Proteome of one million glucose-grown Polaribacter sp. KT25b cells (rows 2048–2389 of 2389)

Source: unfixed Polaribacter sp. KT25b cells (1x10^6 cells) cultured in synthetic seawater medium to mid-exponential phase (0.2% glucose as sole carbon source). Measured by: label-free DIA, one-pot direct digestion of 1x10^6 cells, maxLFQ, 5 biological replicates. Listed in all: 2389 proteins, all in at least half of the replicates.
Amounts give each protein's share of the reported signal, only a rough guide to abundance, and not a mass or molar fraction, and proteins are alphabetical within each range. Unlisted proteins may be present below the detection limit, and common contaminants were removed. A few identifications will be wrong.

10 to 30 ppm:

| id | name |
| --- | --- |
| A0A1H1KSM1 | Arylsulfatase A |
| A0A1H1KSN7 | Pectinesterase |
| A0A1H1KSR0 | Glycosyl hydrolases family 43 |
| A0A1H1KSY1 | Acetyl esterase/lipase |
| A0A1H1KT06 | Uncharacterized protein |
| A0A1H1KT09 | O-Glycosyl hydrolase |
| A0A1H1KTC9 | L-fucose isomerase |
| A0A1H1KTF9 | Alpha-glucosidase |
| A0A1H1KTI8 | Single-stranded-DNA-specific exonuclease RecJ |
| A0A1H1KTR1 | Uncharacterized protein |
| A0A1H1KUE5 | Uncharacterized protein, contains GBA2_N and DUF608 domains |
| A0A1H1KUG8 | Putative esterase |
| A0A1H1KV36 | Helix-turn-helix domain-containing protein |
| A0A1H1KVF7 | Uncharacterized protein |
| A0A1H1KVT3 | Uncharacterized protein |
| A0A1H1KWK8 | Uncharacterized protein |
| A0A1H1KWN7 | Predicted Fe2+/Mn2+ transporter, VIT1/CCC1 family |
| A0A1H1KWU7 | Predicted oxidoreductase |
| A0A1H1KWU8 | Outer membrane protein assembly factor BamA |
| A0A1H1KX28 | Phenylalanine-4-hydroxylase |
| A0A1H1KX91 | Molybdopterin or thiamine biosynthesis adenylyltransferase |
| A0A1H1KXH4 | Uncharacterized protein |
| A0A1H1KXV7 | JAB domain-containing protein |
| A0A1H1KY10 | Uncharacterized protein |
| A0A1H1KYK3 | Protein adenylyltransferase SelO |
| A0A1H1L021 | Uncharacterized protein |
| A0A1H1L056 | Thioredoxin reductase (NADPH) |
| A0A1H1L1F7 | Heme-degrading monooxygenase HmoA |
| A0A1H1L1P7 | Uncharacterized protein |
| A0A1H1L1V2 | DUF58 domain-containing protein |
| A0A1H1L359 | DNA polymerase-3 subunit epsilon |
| A0A1H1L3N1 | His Kinase A (Phospho-acceptor) domain-containing protein |
| A0A1H1L485 | tRNA A37 threonylcarbamoyladenosine dehydratase |
| A0A1H1L486 | Two-component system, NtrC family, response regulator HydG |
| A0A1H1L499 | Two-component system, OmpR family, phosphate regulon sensor histidine kinase PhoR |
| A0A1H1L5K4 | Glycosyl hydrolases family 16 |
| A0A1H1L605 | MFS transporter, sugar porter (SP) family |
| A0A1H1L611 | ASPIC and UnbV |
| A0A1H1L6D9 | N-acetylglucosamine-6-sulfatase |
| A0A1H1L6S9 | FAD dependent oxidoreductase |
| A0A1H1L759 | Starch-binding associating with outer membrane |
| A0A1H1L7A7 | FAD dependent oxidoreductase |
| A0A1H1L7E9 | Beta-galactosidase |
| A0A1H1L8J4 | Phosphoenolpyruvate carboxykinase (ATP) |
| A0A1H1L8L9 | Por secretion system C-terminal sorting domain-containing protein |
| A0A1H1L8R9 | TonB-linked outer membrane protein, SusC/RagA family |
| A0A1H1LAF5 | Crossover junction endodeoxyribonuclease RuvC |
| A0A1H1LAW5 | Heme chaperone HemW |
| A0A1H1LAX6 | Magnesium transporter |
| A0A1H1LAZ4 | Transcriptional regulator, AraC family |
| A0A1H1LBD0 | Predicted transcriptional regulator |
| A0A1H1LBJ4 | His Kinase A (Phospho-acceptor) domain-containing protein |
| A0A1H1LBS6 | DNA-3-methyladenine glycosylase I |
| A0A1H1LDF9 | Glycosyltransferase involved in cell wall bisynthesis |
| A0A1H1LEQ2 | Uncharacterized membrane protein YccC |
| A0A1H1LES2 | Uncharacterized protein |
| A0A1H1LF40 | Asparagine synthase (Glutamine-hydrolysing) |
| A0A1H1LFL0 | Acetyltransferase |
| A0A1H1LG75 | DNA repair protein RadC |
| A0A1H1LGE1 | Hemolysin activation/secretion protein |
| A0A1H1LJI0 | DNA helicase |
| A0A1H1LKA7 | Small redox-active disulfide protein 2 |
| A0A1H1LL38 | Predicted ATP-dependent endonuclease of the OLD family, contains P-loop ATPase and TOPRIM domains |
| A0A1H1LLH4 | Uncharacterized conserved protein, DUF1697 family |
| A0A1H1LMT4 | Uncharacterized protein |
| A0A1H1LN97 | General stress protein 26 |
| A0A1H1LPS2 | Acyl-CoA-binding protein |
| A0A1H1LPW2 | AraC-type DNA-binding protein |
| A0A1H1LQ17 | Starch-binding associating with outer membrane |
| A0A1H1LRY1 | Antitoxin ParD1/3/4 |
| A0A1H1LT54 | Tetratricopeptide repeat-containing protein |
| A0A1H1LTC5 | Outer membrane protein OmpA |
| A0A1H1LTU7 | Choice-of-anchor A domain-containing protein |
| A0A1H1LUE7 | Transcriptional regulator, AraC family |
| A0A1H1LVC2 | CysZ protein |
| A0A1H1LWJ5 | Malate synthase |
| A0A1H1LX52 | Helicase conserved C-terminal domain-containing protein |
| A0A1H1LY93 | DNA-binding transcriptional regulator, MarR family |
| A0A1H1LYI9 | Ribbon-helix-helix domain-containing protein |
| A0A1H1LYS8 | Uncharacterized protein |
| A0A1H1LZA4 | Predicted Zn-dependent peptidase |
| A0A1H1LZP5 | Outer membrane receptor proteins, mostly Fe transport |
| A0A1H1M0R3 | Adenylate cyclase |
| A0A1H1M1L3 | RNA polymerase sigma-70 factor, ECF subfamily |
| A0A1H1M1U0 | Diamine N-acetyltransferase |
| A0A1H1M2L0 | CotH protein |
| A0A1H1M677 | Uncharacterized protein |
| A0A1H1M8P4 | YbbR-like protein |
| A0A1H1M9H4 | Glyco_trans_2-like domain-containing protein |
| A0A1H1MAA1 | ATP-dependent DNA helicase RecG |
| A0A1H1MB36 | NUDIX domain-containing protein |
| A0A1H1MBA5 | Uncharacterized protein |
| A0A1H1MCC7 | Metal-dependent hydrolase, endonuclease/exonuclease/phosphatase family |
| A0A1H1MD10 | Uncharacterized protein |
| A0A1H1ME33 | Peptidyl-prolyl cis-trans isomerase |
| A0A1H1MEX4 | Helix-turn-helix domain-containing protein |
| A0A1H1MF66 | Uncharacterized protein |
| A0A1H1MF91 | Por secretion system C-terminal sorting domain-containing protein |
| A0A1H1MFY9 | Putative glutamate--cysteine ligase 2 |
| A0A1H1MGJ5 | RNA polymerase sigma-70 factor, ECF subfamily |
| A0A1H1MIP7 | Histidine kinase |
| A0A1H1MKS4 | TonB-linked outer membrane protein, SusC/RagA family |
| A0A1H1MN18 | Uncharacterized protein |
| A0A1H1MNB5 | Glucosylceramidase |
| A0A1H1MP14 | Iron complex outermembrane recepter protein |
| A0A1H1MPS7 | Hydroxymethylglutaryl-CoA lyase |
| A0A1H1MS08 | Metallophos domain-containing protein |
| A0A1H1MSB2 | RNA polymerase, sigma subunit, ECF family |
| A0A1H1MSS7 | Endonuclease III |
| A0A1H1MSY1 | DNA-binding response regulator, NarL/FixJ family, contains REC and HTH domains |
| A0A1H1MUJ1 | CheY chemotaxis protein or a CheY-like REC (Receiver) domain |
| A0A1H1MUP4 | Transcriptional regulator, AraC family |
| A0A1H1MVK2 | Formylglycine-generating enzyme, required for sulfatase activity, contains SUMF1/FGE domain |
| A0A1H1MWD9 | STE24 endopeptidase |
| A0A1H1MY06 | Thiosulfate/3-mercaptopyruvate sulfurtransferase |
| A0A1H1MZ21 | Outer membrane protein TolC |
| A0A1H1MZA8 | Transcriptional regulator, TetR family |
| A0A1H1MZE5 | Uncharacterized protein |
| A0A1H1MZG9 | AraC-type DNA-binding protein |
| A0A1H1MZI1 | LETM1-like protein |
| A0A1H1N0B2 | RNA polymerase sigma factor, sigma-70 family |
| A0A1H1N518 | Kelch motif-containing protein |
| A0A1H1N641 | Transcriptional regulator, AraC family |
| A0A1H1N764 | Peptidase family S41 |
| A0A1H1N7K8 | Thiol-disulfide isomerase or thioredoxin |
| A0A1H1N8G7 | Uncharacterized protein |
| A0A1H1NCV8 | Fur family transcriptional regulator, ferric uptake regulator |
| A0A1H1NE18 | Transcriptional regulator, AraC family |
| A0A1H1NEF5 | Uncharacterized protein |
| A0A1H1NEN7 | Uncharacterized conserved protein, DUF58 family, contains vWF domain |
| A0A1H1NGY7 | Predicted phospholipase, patatin/cPLA2 family |
| A0A1H1NH47 | Oxoglutarate dehydrogenase (succinyl-transferring) |
| A0A1H1NHK7 | DNA recombination protein RmuC |
| A0A1H1NIW4 | Non-specific serine/threonine protein kinase |
| A0A1H1NJT3 | Miniconductance mechanosensitive channel |
| A0A1H1NKA5 | Uncharacterized protein |
| A0A1H1NKY7 | Non-specific serine/threonine protein kinase |
| A0A1H1NLG1 | Uncharacterized protein |
| A0A1H1NNW6 | DNA mismatch repair protein MutS2 |
| A0A1H1NQP4 | Alpha-ribazole phosphatase |
| A0A1H1NSY4 | Predicted Fe-Mo cluster-binding protein, NifX family |
| A0A1H1NUE9 | Anti-sigma-K factor rskA |
| A0A1H1NV18 | Uncharacterized conserved protein YafD, endonuclease/exonuclease/phosphatase (EEP) superfamily |
| A0A1H1NVQ1 | Peptide methionine sulfoxide reductase MsrA |
| A0A1H1NWH3 | Uncharacterized protein |
| A0A1H1NYD0 | Peptidyl-prolyl cis-trans isomerase |
| A0A1H1P229 | Uncharacterized protein |
| A0A1H1P3S5 | Uncharacterized protein |
| A0A1H1P6F7 | Haem-NO-binding |
| A0A1H1P7T1 | Alginate lyase |
| A0A1H1P7Y0 | Cu+-exporting ATPase |
| A0A1H1P9U3 | O-succinylbenzoic acid--CoA ligase |
| A0A1H1PA15 | Uncharacterized protein |
| A0A1H1PBX3 | Por secretion system C-terminal sorting domain-containing protein |
| A0A1H1PC27 | Uncharacterized protein |
| A0A1H1PCD6 | Gliding motility-associated C-terminal domain-containing protein |
| A0A1H1PCI4 | Type IX secretion system membrane protein, PorP/SprF family |
| A0A1H1PCT9 | Uncharacterized protein |
| A0A1H1PCW5 | Uncharacterized protein |
| A0A1H1PE64 | Uncharacterized protein |
| A0A1H1PEB2 | Uncharacterized protein |
| A0A1H1PFI1 | DNA-directed DNA polymerase |
| A0A1H1PGD5 | Uncharacterized protein |
| A0A1H1PGM1 | Fic family protein |
| A0A1H1PGM9 | Uncharacterized protein |
| A0A1H1PH68 | Uncharacterized protein |
| A0A1H1PHU6 | Uncharacterized protein |
| A0A1H1PI13 | Phage-related protein |
| A0A1H1PIR4 | Uncharacterized protein |
| A0A1H1PIY3 | Uncharacterized protein |
| A0A1H1PJR4 | Uncharacterized protein |
| A0A1H1PK83 | Uncharacterized protein |
| A0A1H1PL73 | 6-carboxy-5,6,7,8-tetrahydropterin synthase |
| A0A1H1PLP4 | Peptidyl-prolyl cis-trans isomerase |
| A0A1H1PPR4 | Uncharacterized protein |
| A0A1H1PQV4 | Dolichyl-phosphate-mannose-protein mannosyltransferase |
| A0A1H1PRR5 | Uncharacterized protein |
| A0A1H1PTS7 | 7-carboxy-7-deazaguanine synthase |
| A0A1H1PY16 | Nucleoside-diphosphate-sugar epimerase |
| A0A1H1Q102 | Thump_like domain-containing protein |
| A0A1H1Q167 | Uncharacterized protein |
| A0A1H1Q694 | Galactose oxidase, central domain |
| A0A1H1Q6X7 | NTE family protein |
| A0A1H1Q713 | Arsenate reductase |
| A0A1H1Q7F2 | Heat shock protein Hsp20 |
| A0A1H1Q7H7 | Site-specific recombinase XerD |
| A0A1H1Q8D1 | Uncharacterized protein |
| A0A1H1QD10 | Glycosyltransferase involved in cell wall bisynthesis |
| A0A1H1QD47 | Uncharacterized protein |
| A0A1H1QD49 | cAMP-binding domain of CRP or a regulatory subunit of cAMP-dependent protein kinases |
| A0A1H1QFW4 | DNA-binding transcriptional regulator, MarR family |
| A0A1H1QH59 | Uncharacterized protein |
| A0A1H1QHZ5 | Arylsulfatase A |
| A0A1H1QI87 | DnaJ domain-containing protein |
| A0A1H1QIF4 | Uncharacterized protein |
| A0A1H1QIZ6 | Arylsulfatase A |
| A0A1H1QJP2 | Alpha-L-fucosidase |
| A0A1H1QJP5 | TonB-dependent receptor |
| A0A1H1QM42 | Oleate hydratase |
| A0A1H1QNL3 | Glutathione peroxidase |
| A0A1H1QPF6 | Glycerol-3-phosphate dehydrogenase |
| A0A1H1QPG3 | Uncharacterized protein |
| A0A1H1QPG9 | 1-acyl-sn-glycerol-3-phosphate acyltransferase |
| A0A1H1QQM9 | Methylmalonyl-CoA mutase |
| A0A1H1QQZ1 | Hemoglobin |
| A0A1H1QRX1 | Uncharacterized nucleotidyltransferase |
| A0A1H1QUB0 | DNA-binding protein, histone-like, putative |
| A0A1H1QVV2 | Acyl-CoA dehydrogenase |
| A0A1H1QZ24 | Methyltransferase domain-containing protein |
| A0A1H1QZP4 | UPF0313 protein SAMN05216503_2577 |
| A0A1H1QZP9 | Uncharacterized protein |
| A0A1H1R0J5 | Uncharacterized protein |
| A0A1H1R233 | Uncharacterized protein |
| A0A1H1R306 | Phosphoesterase |
| A0A1H1R4G7 | Mevalonate kinase |
| A0A1H1R6I5 | Mevalonate kinase |
| A0A1H1R7G5 | Signal transducer regulating beta-lactamase production, contains metallopeptidase domain |
| A0A1H1R7G8 | Thiamine diphosphokinase |
| A0A1H1R7M2 | Uncharacterized protein |
| A0A1H1R9S5 | Cell division protein FtsQ |
| A0A1H1RD35 | Uncharacterized protein |
| A0A1H1RDS6 | Phosphate:Na+ symporter |
| A0A1H1REE7 | Ser/Thr protein kinase RdoA involved in Cpx stress response, MazF antagonist |
| A0A1H1RF89 | Uncharacterized protein |
| A0A1H1RGM1 | Cytochrome c oxidase subunit 3 |
| A0A1H1RGP9 | Protoheme IX farnesyltransferase |
| A0A1H1RHN1 | TonB-linked outer membrane protein, SusC/RagA family |
| A0A1H1RI32 | Rhodanese-related sulfurtransferase |
| A0A1H1RJT3 | Two component transcriptional regulator, LytTR family |
| A0A1H1RKC3 | Glycosyltransferase involved in cell wall bisynthesis |
| A0A1H1RLE5 | Uncharacterized protein |
| A0A1H1RLR3 | Uncharacterized protein |
| A0A1H1RNV0 | Lipoprotein-releasing system permease protein |
| A0A1H1RP00 | Uncharacterized protein |
| A0A1H1RPL8 | Histidine kinase domain-containing protein |
| A0A1H1RPM2 | Uncharacterized protein |
| A0A1H1RPS3 | Ferrous iron transport protein B |
| A0A1H1RQ60 | DtxR family transcriptional regulator, Mn-dependent transcriptional regulator |
| A0A1H1RRE4 | Sporulation related domain-containing protein |
| A0A1H1RRI3 | Mechanosensitive ion channel |
| A0A1H1RSV6 | O-antigen ligase |
| A0A1H1RVF7 | Sulfide-quinone oxidoreductase |
| A0A1H1RW82 | Transcriptional regulator, TetR family |
| A0A1H1RYN3 | CYTH domain-containing protein |
| A0A1H1RZD3 | Membrane-bound lytic murein transglycosylase D |
| A0A1H1S152 | Formate/nitrite transporter |
| A0A1H1S1L7 | 7,8-dihydroneopterin aldolase |
| A0A1H1S5W4 | Glycosyltransferase involved in cell wall bisynthesis |
| A0A1H1S6Y2 | Sulfate permease, SulP family |
| A0A1H1S9W6 | 3-deoxy-D-manno-octulosonic acid transferase |
| A0A1H1SB59 | Outer membrane receptor proteins, mostly Fe transport |
| A0A1H1SBP5 | Uncharacterized protein |
| A0A1H1SBS4 | UvrABC system protein C |
| A0A1H1SEJ3 | 4-hydroxyphenylpyruvate dioxygenase |
| A0A1H1SJ89 | UDP-2-acetamido-3-amino-2,3-dideoxy-glucuronate N-acetyltransferase |
| A0A1H1SJA4 | Uncharacterized protein |
| A0A1H1SKZ8 | Prolyl oligopeptidase |
| A0A1H1SLD6 | Uncharacterized protein |
| A0A1H1SLQ1 | TonB-linked outer membrane protein, SusC/RagA family |
| A0A1H1SMT0 | Regulatory protein RecX |
| A0A1H1SMU2 | ABC-type Fe3+/spermidine/putrescine transport systems, ATPase components |
| A0A1H1SND0 | Histidine kinase |
| A0A1H1SS19 | DUF4296 domain-containing protein |
| A0A1H1SSP1 | Uncharacterized protein |
| A0A1H1SUP7 | Transmembrane secretion effector |
| A0A1H1SUU9 | Uncharacterized protein |
| A0A1H1SVN5 | Glycerol kinase |
| A0A1H1SWZ7 | Uncharacterized protein |
| A0A1H1SX74 | Uncharacterized conserved protein YbjQ, UPF0145 family |
| A0A1H1SXZ4 | Uncharacterized protein |
| A0A1H1SYW1 | Uncharacterized protein |
| A0A1H1T3C0 | Uncharacterized protein |
| A0A1H1T3C6 | Nitric oxide reductase, NorZ apoprotein |
| A0A1H1T4S9 | Uncharacterized protein |
| A0A1H1T585 | Helix-turn-helix |
| A0A1H1T5R4 | Ribonuclease H |
| A0A1H1T868 | Muramoyltetrapeptide carboxypeptidase |
| A0A1H1T9V3 | Hydroxyisourate hydrolase |
| A0A1H1TB02 | 6-phosphogluconate dehydrogenase, decarboxylating |
| A0A1H1TC47 | Por secretion system C-terminal sorting domain-containing protein |
| A0A1H1TCI3 | Nucleotide-binding universal stress protein, UspA family |
| A0A1H1TD68 | Transcriptional regulator, GntR family |
| A0A1H1TDT7 | MerR HTH family regulatory protein |
| A0A1H1TFG7 | Arylsulfatase A |
| A0A1H1TFL7 | Por secretion system C-terminal sorting domain-containing protein |

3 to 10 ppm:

| id | protein name |
| --- | --- |
| A0A1H1KSW8 | FAD dependent oxidoreductase |
| A0A1H1KU60 | Glycerophosphoryl diester phosphodiesterase |
| A0A1H1KZV7 | IstB-like ATP binding protein |
| A0A1H1L0N2 | ASPIC and UnbV |
| A0A1H1L3V6 | Transport and Golgi organisation 2 |
| A0A1H1L6C4 | Uncharacterized protein |
| A0A1H1L726 | Uncharacterized protein |
| A0A1H1L781 | Arylsulfatase A |
| A0A1H1L7C8 | Beta-galactosidase |
| A0A1H1LJG6 | Uncharacterized protein |
| A0A1H1LKG5 | Uncharacterized protein |
| A0A1H1LKU1 | Uncharacterized protein |
| A0A1H1LN99 | Arylsulfatase A |
| A0A1H1LSH3 | PAS fold-containing protein |
| A0A1H1M1Y2 | Small conductance mechanosensitive channel |
| A0A1H1M2E6 | Uncharacterized protein |
| A0A1H1M6J6 | RNA polymerase sigma-70 factor, ECF subfamily |
| A0A1H1M7J0 | Uncharacterized protein |
| A0A1H1MLE1 | Beta-glucosidase |
| A0A1H1MNF1 | Membrane protein TerC, possibly involved in tellurium resistance |
| A0A1H1MTW7 | Signal transduction histidine kinase |
| A0A1H1N644 | N-acetyltransferase domain-containing protein |
| A0A1H1NFE7 | tRNA pseudouridine synthase C |
| A0A1H1NFI7 | DNA-binding transcriptional regulator, XRE-family HTH domain |
| A0A1H1NGB4 | PepSY-associated TM region |
| A0A1H1NK54 | Protein phosphatase |
| A0A1H1NSW2 | Putative zinc-or iron-chelating domain-containing protein |
| A0A1H1NW27 | Starvation-inducible DNA-binding protein |
| A0A1H1P067 | t(6)A37 threonylcarbamoyladenosine biosynthesis protein TsaE |
| A0A1H1PBS5 | Arsenate reductase |
| A0A1H1PC04 | Smr domain-containing protein |
| A0A1H1PCQ8 | UvrD-like helicase C-terminal domain-containing protein |
| A0A1H1PG32 | Cation efflux family protein |
| A0A1H1PJS0 | Uncharacterized protein |
| A0A1H1PYY4 | RDD family protein |
| A0A1H1PZR4 | Protein involved in gliding motility GldF |
| A0A1H1QFL8 | Acyltransferase |
| A0A1H1QYK3 | Urocanate hydratase |
| A0A1H1QZ76 | 2-polyprenyl-6-methoxyphenol hydroxylase |
| A0A1H1RJ76 | Uncharacterized protein |
| A0A1H1RJP6 | Uncharacterized protein |
| A0A1H1RQ61 | Outer membrane receptor for ferrienterochelin and colicins |
| A0A1H1RY04 | Peptidogalycan biosysnthesis/recognition |
| A0A1H1RYP1 | 1-acyl-sn-glycerol-3-phosphate acyltransferase |
| A0A1H1S8X4 | Cyclic pyranopterin monophosphate synthase |
| A0A1H1SRQ9 | Nucleoside-diphosphate-sugar epimerase |
| A0A1H1SSE7 | CubicO group peptidase, beta-lactamase class C family |
| A0A1H1STG3 | DNA-binding transcriptional regulator GbsR, MarR family |
| A0A1H1T0D1 | D-alanyl-D-alanine carboxypeptidase / D-alanyl-D-alanine-endopeptidase (Penicillin-binding protein 4) |
| A0A1H1T440 | Uncharacterized protein |
| A0A1H1T8F9 | Carbonic anhydrase |
| A0A1H1TA13 | Allantoinase |

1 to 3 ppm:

| id | protein |
| --- | --- |
| A0A1H1LAP7 | Carboxylate-amine ligase |
| A0A1H1LQB1 | von Willebrand factor type A domain-containing protein |
| A0A1H1LRY0 | Amidohydro-rel domain-containing protein |
| A0A1H1NB98 | Uncharacterized protein |

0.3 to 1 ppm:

| gene or accession | description |
| --- | --- |
| A0A1H1QLN3 | Predicted ferric reductase |